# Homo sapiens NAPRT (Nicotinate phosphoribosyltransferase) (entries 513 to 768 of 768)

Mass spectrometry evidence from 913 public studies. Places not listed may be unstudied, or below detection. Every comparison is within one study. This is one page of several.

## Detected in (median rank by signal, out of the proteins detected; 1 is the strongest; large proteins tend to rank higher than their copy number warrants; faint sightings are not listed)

• cholangiocytes | no. 3500 of 7500 (1 study)
• AC16 cells (Homo sapiens with Severe acute respiratory syndrome coronavirus 2) | no. 2700 of 4400 (1 study)
• A431/CCKBR cells | no. 2400 of 3500 (1 study)
• HFFF-TERT fibroblasts (Homo sapiens with Human betaherpesvirus 5) | no. 3400 of 7000 (2 studies, 2900 to 4000)
• testis | no. 3100 of 5700 (1 study)
• osteosarcoma cells | no. 3500 of 7100 (1 study)
• dermal fibroblasts | no. 3200 of 5800 (5 studies, 1100 to 3900)
• induced pluripotent stem cells | no. 3700 of 7800 (9 studies, middle half 3300 to 4000)
• cultured breast cell line | no. 3500 of 6900 (1 study)
• NCI-H929 cells | no. 3900 of 8500 (1 study)
• renal proximal tubular epithelial cells (Homo sapiens with BK polyomavirus) | no. 3700 of 7500 (1 study)
• H1299 cells | no. 3700 of 7500 (2 studies, 2100 to 5300)
• renal proximal tubular epithelial cells | no. 3700 of 7500 (1 study)
• liver endothelial cells | no. 3900 of 8400 (1 study)
• iPSC-derived midbrain progenitor cells | no. 3500 of 6700 (1 study)
• right atrial appendage | no. 2700 of 3900 (1 study)
• HEK293 cells | no. 3700 of 7300 (17 studies, middle half 2800 to 4200)
• iPSC-derived myoblasts | no. 3300 of 5700 (1 study)
• double-positive cells | no. 3300 of 5800 (1 study)
• ARPE-19 cells | no. 3500 of 6600 (2 studies, 2700 to 4400)
• ES-2 cells | no. 3000 of 4800 (1 study)
• Jurkat cells | no. 3800 of 7500 (6 studies, 2600 to 6000)
• Burkitt lymphoma tumor | no. 3000 of 4900 (1 study)
• osteoblasts | no. 3800 of 7100 (1 study)
• neural progenitor cells | no. 3700 of 6500 (2 studies, 2900 to 4600)
• embryoid bodies | no. 3900 of 7200 (1 study)
• A375 cells | no. 4200 of 8000 (5 studies, 3300 to 4800)
• gingival fibroblasts (Homo sapiens with Human alphaherpesvirus 1) | no. 3400 of 5200 (1 study)
• luminal progenitor cells | no. 3600 of 5800 (1 study)
• MFM223 and MDA-MB-231 cells | no. 3900 of 6900 (1 study)
• midbrain organoids | no. 3700 of 6300 (1 study)
• mesangial cells | no. 3900 of 6800 (1 study)
• neurons | no. 3600 of 5800 (1 study)
• mesenchymal stem cells | no. 3800 of 6300 (1 study)
• HEK293T cells | no. 4100 of 7200 (4 studies, 750 to 6400)
• differentiated neural progenitor cells | no. 3700 of 5900 (1 study)
• T2 cells | no. 3300 of 4700 (1 study)
• NT2-D1 cells | no. 3300 of 4800 (1 study)
• EA.hy926 cells | no. 4300 of 7900 (2 studies, 3900 to 4600)
• HFFF-TERT fibroblasts (Homo sapiens with human cytomegalovirus) | no. 4100 of 7300 (1 study)
• iPSC-derived endothelial cells | no. 4000 of 6700 (1 study)
• induced neurons | no. 4100 of 7000 (2 studies)
• foreskin fibroblasts | no. 4200 of 7200 (1 study)
• Huh7 cells (Homo sapiens with MERS coronavirus) | no. 4100 of 6900 (1 study)
• HEK293 Flp-In cells | no. 4600 of 8400 (1 study)
• Ramos cells | no. 4100 of 6700 (2 studies, 3900 to 4200)
• IMR-90 cells | no. 4300 of 7500 (1 study)
• A549 cells | no. 4400 of 7500 (6 studies, 2300 to 5500)
• DKFZ-BT66 cells | no. 3900 of 5700 (1 study)
• NCI-H1975 cells | no. 4700 of 7900 (1 study)
• HCCLM3 cells | no. 4000 of 5800 (1 study)
• PANC-1 cells | no. 4800 of 8200 (2 studies, 4400 to 5300)
• KM12 cells | no. 4500 of 6700 (1 study)
• iPSC-derived neuronal cells | no. 4800 of 7600 (1 study)
• fibroblasts (Homo sapiens with human cytomegalovirus) | no. 4500 of 6600 (1 study)
• kidney tubular epithelial cells | no. 5400 of 9200 (1 study)
• fibroblasts (Homo sapiens with Human betaherpesvirus 5) | no. 4600 of 6900 (1 study)
• bone marrow mesenchymal stem cells | no. 4700 of 7100 (1 study)
• iPSC-derived cardiac cells | no. 4700 of 6800 (1 study)
• BLM cells | no. 5000 of 7700 (1 study)
• SNU-C5 cells | no. 5300 of 8000 (1 study)
• glioma stem cells | no. 5500 of 8500 (2 studies, 4400 to 6700)
• SNU-C5 cells (Homo sapiens with Escherichia coli) | no. 5700 of 9100 (1 study)
• MIA PaCa-2 cells | no. 5600 of 8600 (1 study)
• LPS141 cells | no. 5600 of 8200 (1 study)
• lymphoma cell lines | no. 6100 of 9100 (1 study)
• T-REx-293 cells | no. 6100 of 8900 (1 study)
• Mast97 cells | no. 6100 of 8700 (1 study)
• 1321N1 cells | no. 7200 of 11000 (1 study)

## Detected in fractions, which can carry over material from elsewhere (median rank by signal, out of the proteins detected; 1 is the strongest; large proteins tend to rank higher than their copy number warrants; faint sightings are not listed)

• LNCaP cells, extracellular vesicles | no. 260 of 3800 (1 study)
• DiFi cells, extracellular nanoparticles | no. 180 of 1300 (1 study)
• Capan-2 cells, culture medium | no. 120 of 560 (1 study)
• neutrophils, cytosol | no. 220 of 1500 (1 study)
• blood, depleted of abundant proteins | no. 180 of 710 (1 study)
• U937 cells, culture medium | no. 330 of 2100 (1 study)
• red blood cells, membranes | no. 250 of 1100 (1 study)
• blood serum, depleted of abundant proteins | no. 270 of 1200 (1 study)
• MEG-01 cells, secretome | no. 420 of 2300 (1 study)
• LS1034 cells, culture medium | no. 670 of 5700 (1 study)
• breast adipose tissue, extracellular vesicles | no. 450 of 2300 (1 study)
• HT-29 cells, culture medium | no. 570 of 2200 (1 study)
• pancreatic cancer cell lines, nucleus | no. 650 of 2800 (1 study)
• seminal plasma, extracellular vesicles | no. 600 of 2200 (1 study)
• HT-29 cells, extracellular vesicles | no. 610 of 2300 (1 study)
• retina, lysis buffer extract | no. 850 of 4400 (1 study)
• liver, low-speed pellet | no. 780 of 3600 (1 study)
• SW480 cells, culture medium | no. 930 of 5100 (1 study)
• amniotic fluid, extracellular vesicles | no. 850 of 4100 (2 studies, 840 to 860)
• blood plasma, depleted of abundant proteins | no. 690 of 2600 (2 studies, 550 to 830)
• liver, RIPA-soluble fraction | no. 640 of 2200 (1 study)
• pancreatic cancer cell lines, cell surface | no. 830 of 3600 (1 study)
• HCT116 cells, cytoplasm | no. 810 of 3200 (1 study)
• HNSCC cell lines, culture medium | no. 840 of 3000 (1 study)
• pancreatic cancer cell lines, culture medium | no. 1000 of 4100 (1 study)
• BEAS-2B cells, cytoplasm | no. 1100 of 3800 (1 study)
• fibroblasts, cytosol (Homo sapiens with Murine respirovirus) | no. 1400 of 5900 (1 study)
• liver, microsomes | no. 1100 of 3800 (1 study)
• fibroblasts, cytosol | no. 1400 of 6100 (1 study)
• angular gyrus, sarkosyl-insoluble fraction | no. 1200 of 4000 (1 study)
• lung cancer cell lines, culture medium | no. 1200 of 4100 (1 study)

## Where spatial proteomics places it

• cytosol | NCI-H2009 cells, SGBS adipocytes, SGBS preadipocytes, THP-1 cells, A549 cells

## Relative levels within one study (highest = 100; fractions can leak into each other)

• prostate cancer cell lines 100, pancreas cancer cell lines 86, stomach cancer cell lines 74, large intestine cancer cell lines 69, down to soft tissue cancer cell lines 15
• RERF-LC-KJ cells 100, PC-3 cells 13
• SK-BR-3 cells 100, HCC1954 cells 53, HCC1569 cells 50, HCC1937 cells 38, down to HCC70 cells 22
• HCC1143 cells 100, BT-20 cells 70, MDA-MB-157 cells 44, SUM149PT cells 37, down to T47D cells 17
• HCC1599 cells 100, HCC1937 cells 83, MDA-MB-453 cells 65, SUM185PE cells 51, down to MDA-MB-468 cells 21
• hepatocytes 100, Kupffer cells 14, liver sinusoidal endothelial cells 4, hepatic stellate cells 1
• HT-29 cells 100, RKO cells 58, induced pluripotent stem cells 27
• embryoid bodies 100, embryonic stem cells 84, foreskin fibroblasts 56
• embryoid bodies 100, foreskin fibroblasts 69, embryonic stem cells 55
• BT-20 cells 100, MDA-MB-415 cells 37, MCF7 cells 14, HCC1937 cells 11, down to T47D cells 1
• OCI-AML2 cells 100, OCI-AML5 cells 81, SIG-M5 cells 77, ML-2 cells 72, down to KG-1a cells 1
• SK-MEL-3 cells 100, RPMI-7951 cells 95, SH-4 cells 89, A375 cells 60, down to G-361 cells 3
• COG-LL-394h cells 100, COG-LL-355h cells 89, MHH-CALL-2 cells 66, COG-LL-402h cells 65, down to TANOUE cells 12
• TT cells 100, SU.86.86 cells 33, COR-L24 cells 14
• NUGC cells 100, HFE cells 10, MKN cells 5
• CAL-33 cells 100, SK-N-AS cells 47, Jurkat cells 8, HEK293T cells 4
• HCT116 cells 100, HEK293T cells 13, RPE1 cells 2, U2OS cells 2
• Hep3B cells 100, Huh7 cells 35, HuH-1 cells 21, SNU-387 cells 19, down to HepG2 cells 1
• NCI-H2030 cells 100, K562 cells 76, A431 cells 66, Jurkat cells 60, down to SK-MEL-2 cells 2
• Panc 10.05 cells 100, SW1990 cells 73, AsPC-1 cells 57, HPAC cells 53, down to MIA PaCa-2 cells 1
• LNCaP cells 100, RKO cells 79, K562 cells 34, HEK293 cells 16, down to GAMG cells 1
• NCI-H1437 cells culture medium 100, NCI-H23 cells culture medium 55, NCI-H1975 cells culture medium 17
• CaOV3 cells 100, SK-OV-3 cells 41, KURAMOCHI cells 27, NIH:OVCAR-3 cells 24, down to ES-2 cells 16
• red blood cells 100, reticulocytes 48, bone marrow reticulocytes 38
• gastric tumor tissue 100, gastric tumor stroma 42, gastric tumor tissue immune cells 20
• fractions of neural stem cells: cytosol 100, whole 70, nucleus 29
• MCF10A cells 100, BT-549 cells 6, MDA-MB-231 cells 1

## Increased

• human 22Rv1 prostate cancer cells | long-term zinc treatment vs untreated | 2.5× (n=3)
• 3D intestinal tissue model of human colon | Entamoeba histolytica infection vs uninfected | quantified only in infected (n=3)
• human A549 lung adenocarcinoma cells | bleomycin (60 ug/mL, 72 h) vs DMSO control | 1.6× (n=5)
• human A549 lung adenocarcinoma cells | dexamethasone (1 µM, 48 h) vs untreated | 2.6× (n=4)
• human Calu-3 cells | SARS-CoV-2 infection (24 h) vs mock | 2.4× (n=3)
• cerebrospinal fluid from human donors | 0.1% blood spike-in vs no blood | 14× (n=4)
• cerebrospinal fluid from human donors | 1% blood spike-in vs no blood | 63× (n=4)
• normal human dermal fibroblasts cultured in vitro | conversion into adipocyte-like cells vs non-converted fibroblasts | 4.3× (n=6)
• adipocytes differentiated in culture from stromal vascular fraction cells of human subcutaneous adipose tissue | rosiglitazone vs solvent control | 6.6× (n=7)
• embryoid bodies differentiated from human HS980 embryonic stem cells vs human HS980 embryonic stem cells | embryoid body differentiation vs undifferentiated stem cells | 1.8× (n=3)
• human EW-3 Ewing sarcoma cells with doxycycline-inducible EWSR1-ERG shRNA | doxycycline-induced EWSR1-ERG knockdown vs untreated | 1.5× (n=3)
• human EW-7 Ewing sarcoma cells with doxycycline-inducible EWSR1-FLI1 shRNA | doxycycline-induced EWSR1-FLI1 knockdown vs untreated | 1.5× (n=3)
• microdissected parenchymal regions of pancreas from pancreatic ductal adenocarcinoma patients | neoplastic parenchyma vs histologically healthy acinar parenchyma | 2.4× (n=9)
• laser-microdissected epithelial cells from human fallopian tube lesions and high-grade serous carcinoma | invasive carcinoma vs FOXJ1-negative epithelium | 2.5× (n=6)
• human Flp-In T-REx HEK293 cells inducibly expressing V5-FLAG-tagged GCase or empty vector | E326K GCase overexpression vs empty vector | 1.7× (n=2)
• human HEK293 cells | COX6B1 knockout vs wild type | 2.3× (n=3)
• human hematopoietic stem cells cultured ex vivo | day 11 vs day 7 of culture | 1.7× (n=4)
• human HT29 colorectal cancer cells | PHD2 and GSTP1 double knockout vs control | 2.1× (n=3)
• human iPSC-derived cardiomyocytes | day 60 vs day 5 of maturation, cTnC D65A mutant | 3.7× (n=3)
• human jejunal enteroids derived from adult stem cells | basal-out suspension culture vs Matrigel culture, both in differentiation medium for 6 days | 1.8× (n=4)
• human jejunal enteroids derived from adult stem cells | apical-out suspension culture vs Matrigel culture, both in differentiation medium for 6 days | 1.8× (n=4)
• kidney organoids differentiated from human induced pluripotent stem cells | day 34 vs day 22 of differentiation | 1.6× (n=3)
• immortalized human KM155C25 skeletal muscle satellite cells | differentiation day 2 (48 h) vs proliferating myoblasts (day -1) | 1.3× (n=3)
• immortalized human KM155C25 skeletal muscle satellite cells | differentiation day 3 (72 h) vs proliferating myoblasts (day -1) | 1.5× (n=3)
• immortalized human KM155C25 skeletal muscle satellite cells | differentiation day 4 (96 h) vs proliferating myoblasts (day -1) | 1.6× (n=3)
• human LNCaP cells grown in charcoal-stripped serum medium | 10 nM R1881 vs ethanol vehicle | 1.5× (n=3)
• human MCF7 breast cancer cells | long-term estrogen-deprived (LTED) vs parental, both serum-starved and unstimulated | quantified only in LTED 0 min (n=3)
• human MCF7 breast cancer cells | long-term estrogen-deprived (LTED) cells in their own estrogen-free medium vs parental cells in normal medium | quantified only in LTED (n=3)
• human MCF7 breast cancer cells | long-term estrogen deprivation vs parental regular medium | 13× (n=3)
• extracellular vesicles secreted by human MOLM-14 acute myeloid leukemia cells | 100 nM crenolanib vs DMSO control | 1.3× (n=3)
• extracellular vesicles secreted by human MOLM-14 acute myeloid leukemia cells | 10 nM crenolanib plus 50 nM HPI-1 vs DMSO control | 1.3× (n=3)
• primary human monocyte-derived macrophages differentiated in vitro from blood CD14+ monocytes | M2a (M-CSF, then IL-4 and IL-13) vs M1 (GM-CSF, then LPS and IFN-γ) | 4.2× (n=4)
• primary human monocyte-derived macrophages differentiated in vitro from blood CD14+ monocytes | M2c (M-CSF, then IL-10) vs M1 (GM-CSF, then LPS and IFN-γ) | 4.7× (n=4)
• primary human myotubes differentiated in culture from skeletal muscle myoblasts in serum-free medium | IGF1 supplementation vs none, day 8 of differentiation | 1.7× (n=4)
• primary human myotubes differentiated in culture from skeletal muscle myoblasts in serum-free medium | day 10 vs day 1 of differentiation, without IGF1 | 1.9× (n=4)
• primary human myotubes differentiated in culture from skeletal muscle myoblasts in serum-free medium | day 10 vs day 1 of differentiation, with IGF1 | 3.2× (n=4)
• hSYN1::dTomato-positive cells FACS-sorted from telencephalic organoids grown from human H9 dual reporter stem cells | day 120 vs day 40 in hSYN1::dTomato+ neurons | 1.5× (n=3)
• formalin-fixed paraffin-embedded pancreas tissue from people | acinar cell carcinoma vs normal | 1.8× (n=9)
• formalin-fixed paraffin-embedded pancreas tissue from people | pancreatic ductal adenocarcinoma vs normal | 3.7× (n=9)
• pancreatic cells differentiated in vitro from human embryonic stem cell line HUES8 | day 59 duct-like organoids vs day 13 pancreatic progenitors | 1.7× (n=3)
• human erythrocytes isolated from peripheral blood vs human circulating reticulocytes isolated from peripheral blood | erythrocytes vs circulating reticulocytes | 2.2× (n=4)
• human ReNcell neural stem cells differentiated into neurons | day 8 vs day 0 of neuronal induction, 2D culture | 2.1× (n=2)
• human ReNcell neural stem cells differentiated into neurons | day 18 vs day 0 of neuronal induction, 2D culture | 1.7× (n=2)
• in vitro differentiated human SGBS adipocytes | rosiglitazone vs DMSO (8 days) | 1.7× (n=3)
• sonicate fluid from arthroplasty components removed at revision surgery from people | periprosthetic joint infection vs non-infectious arthroplasty failure | 6.5× (n=24)
• postoperative abdominal drain fluid from patients after pancreatic surgery | postoperative leakage vs no leakage, day 3 after surgery | 1.8× (n=14)
• laser-microdissected grey matter of temporal cortex from human post-mortem brain | semantic dementia vs non-demented controls | 1.9× (n=22)
• post-mortem middle temporal lobe grey matter from human donors | early-onset Alzheimer's disease vs age-matched cognitively unimpaired younger controls | 1.8× (n=11)
• culture supernatant of human THP-1 cells | TNF plus cycloheximide (24 h) vs before treatment | 1.9× (n=4)
• human THP-1 monocytic cells | 40 nM bis-HTE-dd-cGAMP for 18 h vs untreated | 1.6× (n=4)
• tissue-engineered human veins | reconditioning with whole blood vs decellularized | 2.4× (n=15)
• human WaGa Merkel cell carcinoma cells | TA shRNA knockdown vs no knockdown, both with doxycycline for 9 days | 1.7× (n=3)
• human WERI-RB1 retinoblastoma cells | etoposide-resistant WERI-ETOR vs parental WERI-RB1 | 1.8× (n=5)

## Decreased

• human 22Rv1 prostate cancer cells vs human RWPE-1 benign prostate epithelial cells | 22Rv1 prostate cancer cells vs benign RWPE-1 cells, both in MEM | 1.6× (n=3)
• human A1847 ovarian cancer cells | dBET6-resistant vs parental | 3.4× (n=4)
• human A1847 ovarian cancer cells | thalidomide-degrader-resistant vs parental | 5.9× (n=4)
• human A375 melanoma cells | CR-1-31-B (10 nM, 36 h) vs DMSO | 1.5× (n=4)
• adrenal gland tissue from children | adrenocortical tumour vs normal adrenal tissue | 2.2× (n=32)
• extracellular vesicles isolated from human amniotic fluid | term vs second trimester gestation | 2× (n=6)
• ascending colon biopsies from pediatric patients | Crohn's disease affected area vs control | 1.8× (n=32)
• purified blood neutrophil granulocytes from humans | chronic granulomatous disease vs healthy | 1.6× (n=5)
• surgically resected breast tissue from patients with triple-negative breast cancer | triple-negative breast tumor vs matched adjacent non-tumor tissue | 1.7× (n=9)
• human BT-549 breast cancer cells vs human MCF-10A breast epithelial cells | BT-549 triple-negative breast cancer cells vs non-tumorigenic MCF-10A cells | 17× (n=9)
• conditioned medium of human DiFi colorectal cancer cells | 3D bioreactor vs 2D plate culture, exomeres | 2.6× (n=3)
• conditioned medium of human DiFi colorectal cancer cells | 3D bioreactor vs 2D plate culture, supermeres | 4.2× (n=3)
• human HCCLM3 hepatocellular carcinoma cells | TGFB1 (10 ng/mL, 48 h) vs untreated | 2× (n=3)
• human HCT116 colorectal cancer cells | BRG1 knockout after 8 months vs early time point | 1.6× (n=2)
• human HEK293T cells | chronic heat stress 39 °C for 1 day vs 37 °C, wild type | 2.2× (n=3)
• human HFFF-TERT fibroblasts | MG132 (from 2 h after infection) vs no MG132, in vaccinia virus infection at 12 h | 1.4× (n=3)
• human HMC3 microglia cells | PLD3 knockout vs wild type | 12× (n=3)
• human Huh7 cells | 10 µM DUBTAC A1 (48 h) vs DMSO | 1.8× (n=3)
• H9 human embryonic stem cells differentiating into induced neurons by NGN2 induction | day 12 vs day 0 of neuronal differentiation | 1.3× (n=2)
• human induced pluripotent stem cells differentiated into keratinocytes in culture | passage 0 vs day 17 of differentiation | 1.5× (n=5)
• human KOLF2.1J iPSCs differentiated into neurons in culture | day 14 of neuronal differentiation vs undifferentiated iPSCs | 1.6× (n=5)
• human KOLF2.1J iPSCs differentiated into neurons in culture | day 21 of neuronal differentiation vs undifferentiated iPSCs | 1.7× (n=5)
• human KOLF2.1J iPSCs differentiated into neurons in culture | day 28 of neuronal differentiation vs undifferentiated iPSCs | 1.7× (n=5)
• adjacent non-tumour kidney tissue from patients with chromophobe renal cell carcinoma | chromophobe renal cell carcinoma tumour vs adjacent healthy kidney tissue | 2.1× (n=10)
• iPSC-derived kidney organoids at day 25 of differentiation | hypoxia (1% O2, 48 h) then 5-day normoxic recovery vs normoxia at day 25 | quantified only in d25 normoxia (n=4)
• liver tissue from patients with hepatocellular carcinoma | hepatocellular carcinoma tumor vs adjacent non-tumor tissue | 2.5× (n=124)
• formalin-fixed paraffin-embedded liver tissue from patients with hepatocellular carcinoma | lymphocyte-rich hepatocellular carcinoma vs adjacent normal tissue | 1.6× (n=13)
• immune cell-depleted cell pellets (tumor, hepatocyte and stromal cells) from liver tissue of patients with hepatocellular carcinoma | hepatocellular carcinoma tumor vs adjacent non-tumorous liver | 2× (n=29)
• RIPA-soluble protein fraction of human liver tissue | severe alcohol-related hepatitis vs healthy liver | 2.6× (n=11)
• RIPA-soluble protein fraction of human liver tissue | alcohol-related cirrhosis vs healthy liver | 1.7× (n=11)
• human LNCaP prostate cancer cells vs human RWPE-1 benign prostate epithelial cells | LNCaP prostate cancer cells vs benign RWPE-1 cells, both in MEM | 2.1× (n=3)
• airway cells laser-microdissected from human lung tissue sections | fibrotic honeycomb airways vs non-fibrotic control airways | 2× (n=6)
• human MDA-MB-231 breast cancer cells vs human MCF-10A breast epithelial cells | MDA-MB-231 triple-negative breast cancer cells vs non-tumorigenic MCF-10A cells | 62× (n=9)
• monocyte-derived myeloid cells from healthy human blood donors | CAF-induced MDSC vs immature dendritic cells | 2× (n=3)
• human PaTu-8902 pancreatic cancer cells | 500 nM brequinar (7 days) vs DMSO | 1.5× (n=3)
• human PC3 prostate cancer cells vs human RWPE-1 benign prostate epithelial cells | PC3 prostate cancer cells vs benign RWPE-1 cells, both in MEM | quantified only in RWPE-1 MEM (n=3)
• human RD embryonal rhabdomyosarcoma cells | STAU1 knockdown vs control | 2.3× (n=3)
• human induced pluripotent stem cell-derived retinal pigment epithelium monolayers | 48 h after enzymatic dissociation vs undissociated monolayer | 1.5× (n=3)
• right ventricular myocardium of human hearts | HFrEF with right ventricular dysfunction vs non-failing donor hearts | 1.6× (n=10)
• culture supernatant of human U937 cells | TNF plus Smac mimetic plus IDN-6556 (3 h) vs untreated | 1.9× (n=4)
• human UM-Chor1 chordoma cells expressing Cas9 | TBXT-inhibiting DARPin D4 vs control DARPin E3_5, both with non-targeting sgRNA | 3.1× (n=3)
• human UM-Chor1 chordoma cells expressing Cas9 | TBXT-inhibiting DARPin D4 vs control DARPin E3_5, both with IGFBP3 knockout | 2.8× (n=3)

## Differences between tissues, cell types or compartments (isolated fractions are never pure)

• archival FFPE triple-negative breast cancer tissue, laser-microdissected cellular neighborhoods | immune-enriched vs tumor-enriched cellular neighborhood | 2× higher (n=4)
• Homo sapiens CD4+ T cells | nucleus vs cytosol, resting cells | 5.1× lower (n=3)
• Homo sapiens CD4+ T cells | membrane/organelle fraction vs cytosol, resting cells | 3.6× lower (n=3)
• conditioned medium of human DiFi colorectal cancer cells | exomeres vs extracellular vesicle pellet, 3D culture | 2.7× lower (n=3)
• conditioned medium of human DiFi colorectal cancer cells | supermeres vs extracellular vesicle pellet, 3D culture | 6.7× lower (n=3)
• laser-capture microdissected formalin-fixed lung tissue from humans | fibroblastic foci vs IPF alveoli | 3.2× lower (n=12)
• Homo sapiens | foreskin fibroblasts vs H9 embryonic stem cells | 1.5× lower (n=3)
• Homo sapiens foreskin fibroblasts | nuclear vs cytoplasmic fraction, mock-infected | 13× lower (n=3)
• Homo sapiens | tumor cell regions vs cancer-associated fibroblast regions | 2.4× higher (n=3)
• Homo sapiens | immortalized HCMEC/D3 cells vs primary HBMVEC | 2.2× higher (n=3)
• Homo sapiens | hepatic stellate cells vs hepatocytes | 170× lower (n=3)
• Homo sapiens | HepG2 cells vs PH5CH hepatocytes | 31× lower (n=3)
• Homo sapiens | HT-29 cells vs iPSCs | 3.7× higher (n=3)
• Homo sapiens | Huh-7 Lunet hepatoma cells vs HEK293 cells | quantified only in Huh-7 Lunet (n=4)
• extracellular vesicles from conditioned medium of human Jurkat cells | 30,000 g pellet vs 10,000 g pellet | 1.7× lower (n=3)
• Homo sapiens | KURAMOCHI vs CAOV3 cells | 3.7× lower (n=6)
• Homo sapiens | liver sinusoidal endothelial cells vs hepatocytes | 21× lower (n=3)
• Homo sapiens | monocytes vs CD8+ T cells | 5.4× higher (n=4)
• human neural stem cells | nucleus vs whole cell input | 2.5× lower (n=4)
• human neural stem cells | nucleus vs cytosol | 3.5× lower (n=4)
• Homo sapiens | hSYN1::dTomato+ neurons vs SOX2::EGFP+ progenitors at day 40 | 1.6× lower (n=3)
• Homo sapiens | stroma vs tumor epithelium | 2.7× lower (n=15)
• Homo sapiens | PC3 vs 22RV1 cells, both vehicle controls in full medium | quantified only in 22RV1 control (n=2)
• Homo sapiens | RKO cells vs iPSCs | 2.1× higher (n=3)
• Homo sapiens | fibroblast-like synoviocytes vs mesenchymal stromal cells | 2.5× higher (n=5)

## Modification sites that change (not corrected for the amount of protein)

• S537 phosphorylation (Q6XQN6): human NCI-H358 lung cancer cells | MRTX1257 (24 h) vs DMSO | 1.5× lower (n=4)
• S537 phosphorylation (Q6XQN6): human NCI-H358 lung cancer cells | MRTX1257 (72 h) vs DMSO | 1.5× lower (n=4)
• S537 phosphorylation (Q6XQN6): human OVCAR5 ovarian cancer cells | cisplatin for 24 h vs untreated, V5-CT45 cells | 1.6× lower (n=4)
• S537 phosphorylation (Q6XQN6): human skin-derived mast cells cultured from skin | SCF (8 min) vs untreated | 3.1× higher (n=3)
• S537 phosphorylation (Q6XQN6): human skin-derived mast cells cultured from skin | SCF (30 min) vs untreated | 7.4× higher (n=3)
• S537 phosphorylation (Q6XQN6): human skin-derived mast cells cultured from foreskin tissue | SCF (8 min) vs untreated | 3.1× higher (n=3)
• S537 phosphorylation (Q6XQN6): human skin-derived mast cells cultured from foreskin tissue | SCF (30 min) vs untreated | 7.4× higher (n=3)